# SH3BGRL3 (SH3 domain-binding glutamic acid-rich-like protein 3) in Equus caballus

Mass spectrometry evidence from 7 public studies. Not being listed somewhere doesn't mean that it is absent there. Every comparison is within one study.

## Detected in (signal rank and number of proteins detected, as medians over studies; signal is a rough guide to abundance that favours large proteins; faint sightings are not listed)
articular cartilage: rank 530 of 3000 (1 study)
deep digital flexor tendon: rank 670 of 3900 (1 study)
superficial digital flexor tendon: rank 740 of 4600 (1 study)
endometrium: rank 800 of 2000 (1 study)
common digital extensor tendon: rank 1100 of 3800 (1 study)
right atrium: rank 1200 of 3900 (2 studies, 990 to 1400)
right ventricle: rank 1600 of 4600 (1 study)
left atrium: rank 1400 of 3100 (3 studies, 960 to 1400)
left ventricle: rank 1600 of 3600 (2 studies, 1300 to 1900)
myofibroblasts: rank 1900 of 3200 (1 study)

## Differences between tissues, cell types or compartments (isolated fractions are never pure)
deep digital flexor tendon vs common digital extensor tendon, in Equus caballus: 1.5-fold higher (n=19)
superficial digital flexor tendon vs common digital extensor tendon, in Equus caballus: 1.7-fold higher (n=19)